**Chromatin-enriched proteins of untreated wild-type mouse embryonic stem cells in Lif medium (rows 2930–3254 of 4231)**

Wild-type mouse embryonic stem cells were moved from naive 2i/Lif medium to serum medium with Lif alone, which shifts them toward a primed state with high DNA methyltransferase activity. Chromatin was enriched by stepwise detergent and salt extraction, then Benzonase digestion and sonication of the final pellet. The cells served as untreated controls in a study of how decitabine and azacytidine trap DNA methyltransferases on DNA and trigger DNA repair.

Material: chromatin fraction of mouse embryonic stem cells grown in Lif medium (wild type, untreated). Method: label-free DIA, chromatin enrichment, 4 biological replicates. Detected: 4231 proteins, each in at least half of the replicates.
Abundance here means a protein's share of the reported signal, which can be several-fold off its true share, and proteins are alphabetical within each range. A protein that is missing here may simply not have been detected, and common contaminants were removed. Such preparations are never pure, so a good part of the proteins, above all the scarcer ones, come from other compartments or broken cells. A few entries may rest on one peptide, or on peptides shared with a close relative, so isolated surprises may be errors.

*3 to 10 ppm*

| Symbol | Usual location |
| --- | --- |
| 5730507C01Rik |  |
| A630089N07Rik |  |
| Aco2 | mitochondrion |
| Acot8 | peroxisome |
| Actbl2 | cytoplasm and cytoskeleton |
| Actr1a | cytoplasm and cytoskeleton |
| Actr6 | cytoplasm and cytoskeleton |
| Add3 | cytoplasm and cytoskeleton |
| Agpat5 | endoplasmic reticulum and nucleus |
| Aimp1 | nucleus and cytoplasm |
| Akap1 | mitochondrion and endoplasmic reticulum |
| Alms1 | cytoplasm and cytoskeleton |
| Anxa5 |  |
| Anxa7 |  |
| Arhgap17 | membrane and cytoplasm |
| Arhgap19 |  |
| Arhgef1 | cytoplasm and membrane |
| Arhgef17 |  |
| Armc6 |  |
| Atf2 | nucleus and cytoplasm |
| Atf4 | nucleus and cytoplasm |
| Atg13 | cytoplasm and cytosol |
| Atl2 | endoplasmic reticulum |
| Atl3 | endoplasmic reticulum |
| Atm | nucleus and cytoplasmic vesicle |
| Atp5pd | mitochondrion |
| Atp6v1b2 | apical cell membrane and melanosome |
| Baiap2 | cytoplasm and membrane |
| Bcar1 | cell junction and focal adhesion |
| Bcat2 | mitochondrion |
| Bccip | nucleus and cytoplasm |
| Bcl7b/Bcl7a |  |
| Bdp1 | nucleus |
| Birc6 | Golgi and endosome |
| Bnip1 | endoplasmic reticulum and mitochondrion |
| Caap1 |  |
| Casp6 | cytoplasm and nucleus |
| Cat | peroxisome |
| Ccdc112 | cytoplasm and cytoskeleton |
| Ccna2 | nucleus and cytoplasm |
| Ccnb2 |  |
| Ccnl1 | nucleus and nucleoplasm |
| Ccnl2 | nucleus and nucleoplasm |
| Ccsap | cytoplasm and cytoskeleton |
| Cdc42ep4 | endomembrane system and cytoplasm |
| Cdk4 | cytoplasm and nucleus |
| Cdk6 | cytoplasm and nucleus |
| Cep170b | cytoplasm and cytoskeleton |
| Cep57l1 | cytoplasm and cytoskeleton |
| Cep78 | cytoplasm and cytoskeleton |
| Cgas | nucleus and chromosome |
| Chchd3 | mitochondrion and cytoplasm |
| Chd3 |  |
| Chek1 | nucleus and chromosome |
| Chmp2a | late endosome membrane and cytoplasm |
| Chpf | Golgi and cytoplasm |
| Cic | nucleus |
| Ckap2l | cytoplasm and cytoskeleton |
| Cntrob | cytoplasm and cytoskeleton |
| Cobl | cell membrane and cytoplasm |
| Col15a1 | secreted and extracellular space |
| Col20a1 | secreted and extracellular space |
| Cops5 | cytoplasm and cytosol |
| Crabp1 | cytoplasm |
| Crtap | secreted and extracellular space |
| Csnk1d | cytoplasm and nucleus |
| Ctu2 | cytoplasm |
| Cul3 | nucleus and Golgi |
| Cux1 | nucleus |
| Cwf19l1 |  |
| Cyb5r1 | membrane |
| Dars2 | mitochondrion |
| Dcaf4 |  |
| Dcaf7 | cytoplasm and nucleus |
| Dcps | cytoplasm and nucleus |
| Dcxr | membrane and apical cell membrane |
| Depdc7 |  |
| Dgkz | nucleus and cytoplasm |
| Dhfr | mitochondrion and cytoplasm |
| Dhx29 | cytoplasm |
| Duxbl1 |  |
| Dvl2 | cell membrane and cytoplasm |
| E4f1 | nucleus and nucleoplasm |
| Eapp | cytoplasm and nucleus |
| Echdc2 | mitochondrion |
| Egr1 | nucleus and cytoplasm |
| Ehbp1 | cytoplasm and membrane |
| Ehd1 | recycling endosome membrane and early endosome membrane |
| Ei24 | nucleus and cytoplasm |
| Eif1ax | cytoplasm |
| Eif2b4 | cytoplasm and cytosol |
| Eml4 | cytoplasm and cytoskeleton |
| Eppk1 | cytoplasm and cytoskeleton |
| Eps8 | cytoplasm and cell cortex |
| Eri1 | cytoplasm and nucleus |
| Esrp2 | nucleus |
| Esyt1 | endoplasmic reticulum and cell membrane |
| Exo1 | nucleus |
| Fam111a | nucleus and chromosome |
| Fam168a |  |
| Fam76a |  |
| Fam76b | nucleus |
| Fastkd2 | mitochondrion |
| Fkbp11 | membrane |
| Foxo4 | cytoplasm and nucleus |
| Foxp1 | nucleus |
| Foxp4 | nucleus |
| Gbf1 | Golgi and endoplasmic reticulum |
| Ggnbp2 | cytoplasmic vesicle |
| Ghitm | mitochondrion |
| Gli2 | nucleus and cytoplasm |
| Gmcl1 | nucleus |
| Gna11 | cell membrane and cytoplasm |
| Golga2 | Golgi and endoplasmic reticulum |
| Gpam | mitochondrion |
| Gpi | cytoplasm and secreted |
| Gsn | cytoplasm and cytoskeleton |
| Gsta4 | cytoplasm |
| Gtf2e1 | nucleus |
| Gtf2h1 | nucleus |
| Gtpbp8 |  |
| Hacd2 | endoplasmic reticulum |
| Hadh | mitochondrion and nucleus |
| Hbs1l | cytoplasm |
| Hectd1 |  |
| Helz | nucleus |
| Hexim1 | nucleus and cytoplasm |
| Hint1 | cytoplasm and nucleus |
| Hint2 | mitochondrion |
| Hirip3 | nucleus |
| Iars2 | mitochondrion |
| Idh2 | mitochondrion |
| Ift172 | cell projection and cilium |
| Igf2r | Golgi and endosome membrane |
| Impdh1 | cytoplasm and nucleus |
| Ing1 | nucleus |
| Ing2 | nucleus |
| Iqsec1 | cytoplasm and nucleus |
| Irf2bp2 | cytoplasm and nucleus |
| Jmjd6 | nucleus and nucleoplasm |
| Katna1 | cytoplasm and midbody |
| Kdm4b | nucleus |
| Kif13b |  |
| Kif1b | cytoplasm and cytoskeleton |
| Klhl13 |  |
| Kras | cell membrane and endomembrane system |
| Lama1 | secreted and extracellular space |
| Ldb1 | nucleus |
| Limk2 | cytoplasm and cytoskeleton |
| Lrba | cell membrane and endoplasmic reticulum |
| Lrch1 | cytoplasm |
| Lsr | cell membrane and cell junction |
| Mal2 | cell membrane and apical cell membrane |
| Map2k2 | cytoplasm and membrane |
| Map2k7 | nucleus and cytoplasm |
| Mccc1 | mitochondrion |
| Mdk | secreted |
| Med15 | cytoplasm and nucleus |
| Med25 | nucleus |
| Med6 | nucleus |
| Mier1 | nucleus |
| Misp3 |  |
| Mllt10 | nucleus |
| Mon2 | early endosome membrane |
| Mrpl13 | mitochondrion |
| Mrpl16 | mitochondrion |
| Mrpl20 | mitochondrion |
| Mrpl22 | mitochondrion |
| Mrpl34 | mitochondrion |
| Mrpl45 | mitochondrion |
| Mrpl47 | mitochondrion |
| Mrps15 | mitochondrion |
| Msantd2 |  |
| Msantd5f7 |  |
| Mtmr7 | cytoplasm and endomembrane system |
| Mtr | cytoplasm |
| Myo1d | cytoplasm and perikaryon |
| Myo1e | cytoplasm and cell junction |
| Naa50 | cytoplasm and nucleus |
| Nckap1 | cell membrane and cell projection |
| Ncor2 | nucleus |
| Ncstn | membrane and cytoplasmic vesicle membrane |
| Nelfb | nucleus |
| Nfatc3 | cytoplasm and nucleus |
| Nfil3 | nucleus |
| Nhsl3 |  |
| Nr2c1 | nucleus and pml body |
| Ntpcr |  |
| Nudt16l1 | nucleus |
| Nuf2 | nucleus and chromosome |
| Ofd1 | cytoplasm and cytoskeleton |
| Osbpl9 | late endosome membrane and Golgi |
| Pacsin2 | cytoplasm and cytoskeleton |
| Papolg | nucleus |
| Parl | mitochondrion and nucleus |
| Pax6 | nucleus and cytoplasm |
| Pced1b |  |
| Pcgf1 | nucleus |
| Pck2 | mitochondrion |
| Pdcl | cell projection and cilium |
| Pdk1 | mitochondrion |
| Pdk3 | mitochondrion |
| Pex5 | cytoplasm and cytosol |
| Pfas | cytoplasm |
| Phax | nucleus and nucleoplasm |
| Pias2 | nucleus and pml body |
| Pibf1 |  |
| Pif1 | nucleus and mitochondrion |
| Pip4k2b | endoplasmic reticulum and cell membrane |
| Plcg2 | membrane raft |
| Plekha6 |  |
| Plekhf2 | early endosome membrane and endoplasmic reticulum |
| Plekhg5 | cytoplasm and perinuclear region |
| Plod3 | rough endoplasmic reticulum and endoplasmic reticulum |
| Pop7 | nucleus and nucleolus |
| Pot1b |  |
| Prmt3 | cytoplasm and cytosol |
| Prmt6 | nucleus |
| Prpsap2 |  |
| Prr11 | cytoplasm |
| Prr14l |  |
| Psg27 |  |
| Psma6 | cytoplasm and nucleus |
| Psmb10 | cytoplasm and nucleus |
| Psmb4 | cytoplasm and nucleus |
| Psmb5 | cytoplasm and nucleus |
| Ptpn1 | endoplasmic reticulum |
| Ptpn14 | cytoplasm and cytoskeleton |
| Pwwp4a |  |
| Pycr2 | cytoplasm and mitochondrion |
| Q3TQI7 | nucleus and chromosome |
| Rab1a | Golgi and endoplasmic reticulum |
| Rabgap1 | cytoplasm and cytosol |
| Rac1 | cell membrane and melanosome |
| Rad52 | nucleus |
| Ranbp17 | cytoplasm and nucleus |
| Rbm12 | nucleus |
| Rbm4/Rbm4b | nucleus and nucleolus |
| Rexo1 | nucleus |
| Rhoa | cell membrane and cytoplasm |
| Ric8a | cytoplasm and cell cortex |
| Rictor | cell membrane and endoplasmic reticulum |
| Ripk1 | cytoplasm and cell membrane |
| Rmi1 | nucleus |
| Rnf7 | cytoplasm and nucleus |
| Rnpep | secreted |
| RO60 | cytoplasm |
| Rpap1 | nucleus |
| Rpusd2 |  |
| Rsbn1l |  |
| Rtel1 | nucleus |
| RTRAF | nucleus and cytoplasm |
| Samd4b | cytoplasm and nucleus |
| Sec16a | endoplasmic reticulum and Golgi |
| Septin1 | cytoplasm and cytoskeleton |
| Septin11 | cytoplasm and cytoskeleton |
| Sipa1l2 |  |
| Siva1 | cytoplasm and nucleus |
| Ska3 | cytoplasm and cytoskeleton |
| Slc12a2 | basolateral cell membrane |
| Slc25a33 | mitochondrion |
| Smarcc2 | nucleus |
| Snap29 | cytoplasm and Golgi |
| Snx5 | endosome and early endosome |
| Sox3 | nucleus |
| Spc24 | nucleus and chromosome |
| Spice1 | cytoplasm and cytoskeleton |
| Spryd4 |  |
| Stt3b | endoplasmic reticulum |
| Stxbp2 |  |
| Surf4 | endoplasmic reticulum and Golgi |
| Taf1c | nucleus and nucleolus |
| Talpid3 | cytoplasm and cytoskeleton |
| Tatdn2 |  |
| Tcf25 | nucleus and cytoplasm |
| Tead4 | nucleus |
| Tet2 | nucleus and chromosome |
| Tex13d |  |
| Tjp3 | cell membrane and cell junction |
| Tonsl | nucleus and chromosome |
| Top3a | mitochondrion |
| Tpd52l2 |  |
| Tpp2 | cytoplasm and nucleus |
| Tprn | cell projection and stereocilium |
| Traf4 | cytoplasm and nucleus |
| Ttk |  |
| Twnk | mitochondrion |
| Txlna |  |
| Txnip | cytoplasm |
| Txnl1 | cytoplasm and nucleus |
| Uaca | nucleus and cytoplasm |
| Ube2e1/Ube2e3/Ube2e2 | nucleus |
| Ube4b | cytoplasm and nucleus |
| Vezf1 |  |
| Vps25 | cytoplasm and endosome membrane |
| Vps4a | late endosome membrane and midbody |
| Vps54 | Golgi and membrane |
| Washc4 | early endosome |
| Wtip | cell junction and focal adhesion |
| Wwp2 | nucleus |
| Yme1l1 | mitochondrion |
| Zbed6 | nucleus and nucleolus |
| Zbtb21 |  |
| Zbtb22 | nucleus |
| Zbtb38 |  |
| Zcchc10 |  |
| Zcchc17 | nucleus and nucleolus |
| Zcwpw1 | nucleus and chromosome |
| Zfp212 |  |
| Zfp566 |  |
| Zfp62 | nucleus |
| Zfp646 |  |
| Zfp729b |  |
| Zfp987 |  |
| Zfp988 |  |
| Zgpat | nucleus |
| Znf131 | nucleus |
| Znf574 | nucleus |
| Znf580 | nucleus |
| Znf653 | nucleus |
| Znf821 | nucleus |
| Znhit2 |  |
| Zp3 | zona pellucida and cell membrane |
| Zw10 | cytoplasm and endoplasmic reticulum |
| Zwint | nucleus and chromosome |